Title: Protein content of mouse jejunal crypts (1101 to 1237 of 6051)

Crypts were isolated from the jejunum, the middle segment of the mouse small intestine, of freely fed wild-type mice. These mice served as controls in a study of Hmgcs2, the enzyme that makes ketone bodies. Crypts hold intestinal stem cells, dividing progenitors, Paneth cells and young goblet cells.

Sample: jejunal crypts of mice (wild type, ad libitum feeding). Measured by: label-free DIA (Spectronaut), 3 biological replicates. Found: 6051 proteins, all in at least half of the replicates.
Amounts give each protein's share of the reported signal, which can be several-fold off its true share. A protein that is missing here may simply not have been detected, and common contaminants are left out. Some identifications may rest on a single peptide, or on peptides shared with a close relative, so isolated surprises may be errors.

{"Rank": 1101, "Gene": "Yipf3", "Protein id": "Q3UDR8", "Amount (%)": 0.015, "Detected in": "3/3"}
{"Rank": 1102, "Gene": "Mecr", "Protein id": "Q9DCS3", "Amount (%)": 0.015, "Detected in": "3/3"}
{"Rank": 1103, "Gene": "Psmd14", "Protein id": "O35593", "Amount (%)": 0.015, "Detected in": "3/3"}
{"Rank": 1104, "Gene": "Tmem214", "Protein id": "Q8BM55", "Amount (%)": 0.015, "Detected in": "3/3"}
{"Rank": 1105, "Gene": "Naaladl1", "Protein id": "Q7M758", "Amount (%)": 0.015, "Detected in": "3/3"}
{"Rank": 1106, "Gene": "Eif3e", "Protein id": "P60229", "Amount (%)": 0.015, "Detected in": "3/3"}
{"Rank": 1107, "Gene": "Rab25", "Protein id": "Q9WTL2", "Amount (%)": 0.015, "Detected in": "3/3"}
{"Rank": 1108, "Gene": "Rps6ka1", "Protein id": "P18653", "Amount (%)": 0.015, "Detected in": "3/3"}
{"Rank": 1109, "Gene": "Slc4a2", "Protein id": "P13808", "Amount (%)": 0.015, "Detected in": "3/3"}
{"Rank": 1110, "Gene": "Mtx1", "Protein id": "P47802", "Amount (%)": 0.015, "Detected in": "3/3"}
{"Rank": 1111, "Gene": "Samhd1", "Protein id": "Q60710", "Amount (%)": 0.015, "Detected in": "3/3"}
{"Rank": 1112, "Gene": "Rab1a", "Protein id": "P62821", "Amount (%)": 0.015, "Detected in": "3/3"}
{"Rank": 1113, "Gene": "Glg1", "Protein id": "Q61543", "Amount (%)": 0.015, "Detected in": "3/3"}
{"Rank": 1114, "Gene": "Glyr1", "Protein id": "Q922P9", "Amount (%)": 0.015, "Detected in": "3/3"}
{"Rank": 1115, "Gene": "Srp68", "Protein id": "Q8BMA6", "Amount (%)": 0.015, "Detected in": "3/3"}
{"Rank": 1116, "Gene": "Jpt2", "Protein id": "Q6PGH2", "Amount (%)": 0.015, "Detected in": "3/3"}
{"Rank": 1117, "Gene": "Snrnp40", "Protein id": "Q6PE01", "Amount (%)": 0.015, "Detected in": "3/3"}
{"Rank": 1118, "Gene": "Casp1", "Protein id": "P29452", "Amount (%)": 0.015, "Detected in": "3/3"}
{"Rank": 1119, "Gene": "St13", "Protein id": "Q99L47", "Amount (%)": 0.015, "Detected in": "3/3"}
{"Rank": 1120, "Gene": "Galk1", "Protein id": "Q9R0N0", "Amount (%)": 0.015, "Detected in": "3/3"}
{"Rank": 1121, "Gene": "Cldn7", "Protein id": "Q9Z261", "Amount (%)": 0.015, "Detected in": "3/3"}
{"Rank": 1122, "Gene": "Gatd3", "Protein id": "Q9D172", "Amount (%)": 0.015, "Detected in": "3/3"}
{"Rank": 1123, "Gene": "Eif3f", "Protein id": "Q9DCH4", "Amount (%)": 0.015, "Detected in": "3/3"}
{"Rank": 1124, "Gene": "Rps17", "Protein id": "P63276", "Amount (%)": 0.015, "Detected in": "3/3"}
{"Rank": 1125, "Gene": "Hdhd3", "Protein id": "Q9CYW4", "Amount (%)": 0.015, "Detected in": "3/3"}
{"Rank": 1126, "Gene": "Rnmt", "Protein id": "Q9D0L8", "Amount (%)": 0.015, "Detected in": "3/3"}
{"Rank": 1127, "Gene": "Olfm4", "Protein id": "Q3UZZ4", "Amount (%)": 0.015, "Detected in": "3/3"}
{"Rank": 1128, "Gene": "Npm3", "Protein id": "Q9CPP0", "Amount (%)": 0.015, "Detected in": "3/3"}
{"Rank": 1129, "Gene": "Ube2k", "Protein id": "P61087", "Amount (%)": 0.015, "Detected in": "3/3"}
{"Rank": 1130, "Gene": "Oxa1l", "Protein id": "Q8BGA9", "Amount (%)": 0.015, "Detected in": "3/3"}
{"Rank": 1131, "Gene": "Dpm3", "Protein id": "Q9D1Q4", "Amount (%)": 0.015, "Detected in": "3/3"}
{"Rank": 1132, "Gene": "Ehhadh", "Protein id": "Q9DBM2", "Amount (%)": 0.015, "Detected in": "3/3"}
{"Rank": 1133, "Gene": "Nedd8", "Protein id": "P29595", "Amount (%)": 0.015, "Detected in": "3/3"}
{"Rank": 1134, "Gene": "Cope", "Protein id": "O89079", "Amount (%)": 0.015, "Detected in": "3/3"}
{"Rank": 1135, "Gene": "F11r", "Protein id": "O88792", "Amount (%)": 0.015, "Detected in": "3/3"}
{"Rank": 1136, "Gene": "Psmd8", "Protein id": "Q9CX56", "Amount (%)": 0.015, "Detected in": "3/3"}
{"Rank": 1137, "Gene": "Afg3l2", "Protein id": "Q8JZQ2", "Amount (%)": 0.015, "Detected in": "3/3"}
{"Rank": 1138, "Gene": "Cpox", "Protein id": "P36552", "Amount (%)": 0.015, "Detected in": "3/3"}
{"Rank": 1139, "Gene": "Sin3a", "Protein id": "Q60520", "Amount (%)": 0.015, "Detected in": "3/3"}
{"Rank": 1140, "Gene": "Nptx2", "Protein id": "O70340", "Amount (%)": 0.015, "Detected in": "3/3"}
{"Rank": 1141, "Gene": "Atp6v1b2", "Protein id": "P62814", "Amount (%)": 0.015, "Detected in": "3/3"}
{"Rank": 1142, "Gene": "Fis1", "Protein id": "Q9CQ92", "Amount (%)": 0.015, "Detected in": "3/3"}
{"Rank": 1143, "Gene": "Abcb10", "Protein id": "Q9JI39", "Amount (%)": 0.015, "Detected in": "3/3"}
{"Rank": 1144, "Gene": "Ghitm", "Protein id": "Q91VC9", "Amount (%)": 0.015, "Detected in": "3/3"}
{"Rank": 1145, "Gene": "Rab11b", "Protein id": "P46638", "Amount (%)": 0.015, "Detected in": "3/3"}
{"Rank": 1146, "Gene": "Yipf4", "Protein id": "Q8C407", "Amount (%)": 0.015, "Detected in": "3/3"}
{"Rank": 1147, "Gene": "Fabp2", "Protein id": "P55050", "Amount (%)": 0.015, "Detected in": "3/3"}
{"Rank": 1148, "Gene": "Rbbp7", "Protein id": "Q60973", "Amount (%)": 0.015, "Detected in": "3/3"}
{"Rank": 1149, "Gene": "Apoa2", "Protein id": "P09813", "Amount (%)": 0.015, "Detected in": "3/3"}
{"Rank": 1150, "Gene": "Epcam", "Protein id": "Q99JW5", "Amount (%)": 0.015, "Detected in": "3/3"}
{"Rank": 1151, "Gene": "Srrm2", "Protein id": "Q8BTI8", "Amount (%)": 0.015, "Detected in": "3/3"}
{"Rank": 1152, "Gene": "Ccar2", "Protein id": "Q8VDP4", "Amount (%)": 0.015, "Detected in": "3/3"}
{"Rank": 1153, "Gene": "Atp5mf", "Protein id": "P56135", "Amount (%)": 0.015, "Detected in": "3/3"}
{"Rank": 1154, "Gene": "Dpysl2", "Protein id": "O08553", "Amount (%)": 0.015, "Detected in": "3/3"}
{"Rank": 1155, "Gene": "Erap1", "Protein id": "Q9EQH2", "Amount (%)": 0.015, "Detected in": "3/3"}
{"Rank": 1156, "Gene": "Snrpe", "Protein id": "P62305", "Amount (%)": 0.015, "Detected in": "3/3"}
{"Rank": 1157, "Gene": "Nup98", "Protein id": "Q6PFD9", "Amount (%)": 0.015, "Detected in": "3/3"}
{"Rank": 1158, "Gene": "Adh1", "Protein id": "P00329", "Amount (%)": 0.015, "Detected in": "3/3"}
{"Rank": 1159, "Gene": "Rab2a", "Protein id": "P53994", "Amount (%)": 0.015, "Detected in": "3/3"}
{"Rank": 1160, "Gene": "Pgm2", "Protein id": "Q7TSV4", "Amount (%)": 0.015, "Detected in": "3/3"}
{"Rank": 1161, "Gene": "Abhd11", "Protein id": "Q8K4F5", "Amount (%)": 0.015, "Detected in": "3/3"}
{"Rank": 1162, "Gene": "Pld3", "Protein id": "O35405", "Amount (%)": 0.014, "Detected in": "3/3"}
{"Rank": 1163, "Gene": "Adss2", "Protein id": "P46664", "Amount (%)": 0.014, "Detected in": "3/3"}
{"Rank": 1164, "Gene": "Snrpa1", "Protein id": "P57784", "Amount (%)": 0.014, "Detected in": "3/3"}
{"Rank": 1165, "Gene": "Itln1b", "Protein id": "Q80ZA0", "Amount (%)": 0.014, "Detected in": "2/3"}
{"Rank": 1166, "Gene": "Srsf5", "Protein id": "O35326", "Amount (%)": 0.014, "Detected in": "3/3"}
{"Rank": 1167, "Gene": "Gpd2", "Protein id": "Q64521", "Amount (%)": 0.014, "Detected in": "3/3"}
{"Rank": 1168, "Gene": "Psmd3", "Protein id": "P14685", "Amount (%)": 0.014, "Detected in": "3/3"}
{"Rank": 1169, "Gene": "Prdx4", "Protein id": "O08807", "Amount (%)": 0.014, "Detected in": "3/3"}
{"Rank": 1170, "Gene": "Ilvbl", "Protein id": "Q8BU33", "Amount (%)": 0.014, "Detected in": "3/3"}
{"Rank": 1171, "Gene": "Sap18", "Protein id": "O55128", "Amount (%)": 0.014, "Detected in": "3/3"}
{"Rank": 1172, "Gene": "Emc4", "Protein id": "Q9CZX9", "Amount (%)": 0.014, "Detected in": "3/3"}
{"Rank": 1173, "Gene": "Eif5b", "Protein id": "Q05D44", "Amount (%)": 0.014, "Detected in": "3/3"}
{"Rank": 1174, "Gene": "Marcks", "Protein id": "P26645", "Amount (%)": 0.014, "Detected in": "3/3"}
{"Rank": 1175, "Gene": "Rab8b", "Protein id": "P61028", "Amount (%)": 0.014, "Detected in": "3/3"}
{"Rank": 1176, "Gene": "Lypla2", "Protein id": "Q9WTL7", "Amount (%)": 0.014, "Detected in": "3/3"}
{"Rank": 1177, "Gene": "Pisd", "Protein id": "Q8BSF4", "Amount (%)": 0.014, "Detected in": "3/3"}
{"Rank": 1178, "Gene": "Gnai2", "Protein id": "P08752", "Amount (%)": 0.014, "Detected in": "3/3"}
{"Rank": 1179, "Gene": "Lad1", "Protein id": "P57016", "Amount (%)": 0.014, "Detected in": "3/3"}
{"Rank": 1180, "Gene": "Eif3d", "Protein id": "O70194", "Amount (%)": 0.014, "Detected in": "3/3"}
{"Rank": 1181, "Gene": "Jpt1", "Protein id": "P97825", "Amount (%)": 0.014, "Detected in": "3/3"}
{"Rank": 1182, "Gene": "Eif4h", "Protein id": "Q9WUK2", "Amount (%)": 0.014, "Detected in": "3/3"}
{"Rank": 1183, "Gene": "Rhot1", "Protein id": "Q8BG51", "Amount (%)": 0.014, "Detected in": "3/3"}
{"Rank": 1184, "Gene": "Fam162a", "Protein id": "Q9D6U8", "Amount (%)": 0.014, "Detected in": "3/3"}
{"Rank": 1185, "Gene": "Pdha1", "Protein id": "P35486", "Amount (%)": 0.014, "Detected in": "3/3"}
{"Rank": 1186, "Gene": "Sec11a", "Protein id": "Q9R0P6", "Amount (%)": 0.014, "Detected in": "3/3"}
{"Rank": 1187, "Gene": "Psma3", "Protein id": "O70435", "Amount (%)": 0.014, "Detected in": "3/3"}
{"Rank": 1188, "Gene": "Myo7b", "Protein id": "Q99MZ6", "Amount (%)": 0.014, "Detected in": "3/3"}
{"Rank": 1189, "Gene": "Slc39a11", "Protein id": "Q8BWY7", "Amount (%)": 0.014, "Detected in": "3/3"}
{"Rank": 1190, "Gene": "Cnbp", "Protein id": "P53996", "Amount (%)": 0.014, "Detected in": "3/3"}
{"Rank": 1191, "Gene": "Ap3b1", "Protein id": "Q9Z1T1", "Amount (%)": 0.014, "Detected in": "3/3"}
{"Rank": 1192, "Gene": "Aldh3a2", "Protein id": "P47740", "Amount (%)": 0.014, "Detected in": "3/3"}
{"Rank": 1193, "Gene": "Mrpl24", "Protein id": "Q9CQ06", "Amount (%)": 0.014, "Detected in": "3/3"}
{"Rank": 1194, "Gene": "Ndufb7", "Protein id": "Q9CR61", "Amount (%)": 0.014, "Detected in": "3/3"}
{"Rank": 1195, "Gene": "C1galt1c1", "Protein id": "Q9JMG2", "Amount (%)": 0.014, "Detected in": "3/3"}
{"Rank": 1196, "Gene": "Faah", "Protein id": "O08914", "Amount (%)": 0.014, "Detected in": "3/3"}
{"Rank": 1197, "Gene": "Akr1c13", "Protein id": "Q8VC28", "Amount (%)": 0.014, "Detected in": "3/3"}
{"Rank": 1198, "Gene": "Rfk", "Protein id": "Q8CFV9", "Amount (%)": 0.014, "Detected in": "3/3"}
{"Rank": 1199, "Gene": "Calml4", "Protein id": "Q91WQ9", "Amount (%)": 0.014, "Detected in": "3/3"}
{"Rank": 1200, "Gene": "Clpp", "Protein id": "O88696", "Amount (%)": 0.014, "Detected in": "3/3"}
{"Rank": 1201, "Gene": "Atp5me", "Protein id": "Q06185", "Amount (%)": 0.014, "Detected in": "3/3"}
{"Rank": 1202, "Gene": "Tnni2", "Protein id": "P13412", "Amount (%)": 0.014, "Detected in": "2/3"}
{"Rank": 1203, "Gene": "Stt3b", "Protein id": "Q3TDQ1", "Amount (%)": 0.014, "Detected in": "3/3"}
{"Rank": 1204, "Gene": "S100a10", "Protein id": "P08207", "Amount (%)": 0.014, "Detected in": "3/3"}
{"Rank": 1205, "Gene": "Cad", "Protein id": "B2RQC6", "Amount (%)": 0.014, "Detected in": "3/3"}
{"Rank": 1206, "Gene": "Lig1", "Protein id": "P37913", "Amount (%)": 0.014, "Detected in": "3/3"}
{"Rank": 1207, "Gene": "Mrpl53", "Protein id": "Q9D1H8", "Amount (%)": 0.014, "Detected in": "3/3"}
{"Rank": 1208, "Gene": "Oxsr1", "Protein id": "Q6P9R2", "Amount (%)": 0.014, "Detected in": "3/3"}
{"Rank": 1209, "Gene": "Rabac1", "Protein id": "Q9Z0S9", "Amount (%)": 0.014, "Detected in": "3/3"}
{"Rank": 1210, "Gene": "Dnajb11", "Protein id": "Q99KV1", "Amount (%)": 0.014, "Detected in": "3/3"}
{"Rank": 1211, "Gene": "Oxct1", "Protein id": "Q9D0K2", "Amount (%)": 0.014, "Detected in": "3/3"}
{"Rank": 1212, "Gene": "Ap1m2", "Protein id": "Q9WVP1", "Amount (%)": 0.014, "Detected in": "3/3"}
{"Rank": 1213, "Gene": "Nutm1", "Protein id": "Q8BHP2", "Amount (%)": 0.014, "Detected in": "3/3"}
{"Rank": 1214, "Gene": "Ubp1", "Protein id": "Q811S7", "Amount (%)": 0.014, "Detected in": "3/3"}
{"Rank": 1215, "Gene": "Cnn3", "Protein id": "Q9DAW9", "Amount (%)": 0.014, "Detected in": "3/3"}
{"Rank": 1216, "Gene": "Ubqln1", "Protein id": "Q8R317", "Amount (%)": 0.014, "Detected in": "3/3"}
{"Rank": 1217, "Gene": "Vamp8", "Protein id": "O70404", "Amount (%)": 0.014, "Detected in": "3/3"}
{"Rank": 1218, "Gene": "Add1", "Protein id": "Q9QYC0", "Amount (%)": 0.014, "Detected in": "3/3"}
{"Rank": 1219, "Gene": "Gmps", "Protein id": "Q3THK7", "Amount (%)": 0.014, "Detected in": "3/3"}
{"Rank": 1220, "Gene": "U2af1", "Protein id": "Q9D883", "Amount (%)": 0.014, "Detected in": "3/3"}
{"Rank": 1221, "Gene": "Bcat2", "Protein id": "O35855", "Amount (%)": 0.014, "Detected in": "3/3"}
{"Rank": 1222, "Gene": "Vim", "Protein id": "P20152", "Amount (%)": 0.014, "Detected in": "3/3"}
{"Rank": 1223, "Gene": "Psmd1", "Protein id": "Q3TXS7", "Amount (%)": 0.014, "Detected in": "3/3"}
{"Rank": 1224, "Gene": "Atp6v0a2", "Protein id": "P15920", "Amount (%)": 0.014, "Detected in": "3/3"}
{"Rank": 1225, "Gene": "Engase", "Protein id": "Q8BX80", "Amount (%)": 0.014, "Detected in": "3/3"}
{"Rank": 1226, "Gene": "Acox1", "Protein id": "Q9R0H0", "Amount (%)": 0.014, "Detected in": "3/3"}
{"Rank": 1227, "Gene": "G6pdx", "Protein id": "Q00612", "Amount (%)": 0.014, "Detected in": "3/3"}
{"Rank": 1228, "Gene": "Rpl29", "Protein id": "P47915", "Amount (%)": 0.013, "Detected in": "3/3"}
{"Rank": 1229, "Gene": "Prmt1", "Protein id": "Q9JIF0", "Amount (%)": 0.013, "Detected in": "3/3"}
{"Rank": 1230, "Gene": "Cyp4f14", "Protein id": "Q9EP75", "Amount (%)": 0.013, "Detected in": "3/3"}
{"Rank": 1231, "Gene": "Acsl1", "Protein id": "P41216", "Amount (%)": 0.013, "Detected in": "3/3"}
{"Rank": 1232, "Gene": "Carmil1", "Protein id": "Q6EDY6", "Amount (%)": 0.013, "Detected in": "3/3"}
{"Rank": 1233, "Gene": "Uso1", "Protein id": "Q9Z1Z0", "Amount (%)": 0.013, "Detected in": "3/3"}
{"Rank": 1234, "Gene": "Dera", "Protein id": "Q91YP3", "Amount (%)": 0.013, "Detected in": "3/3"}
{"Rank": 1235, "Gene": "Akr7a2", "Protein id": "Q8CG76", "Amount (%)": 0.013, "Detected in": "3/3"}
{"Rank": 1236, "Gene": "Gphn", "Protein id": "Q8BUV3", "Amount (%)": 0.013, "Detected in": "3/3"}
{"Rank": 1237, "Gene": "Ptrh2", "Protein id": "Q8R2Y8", "Amount (%)": 0.013, "Detected in": "3/3"}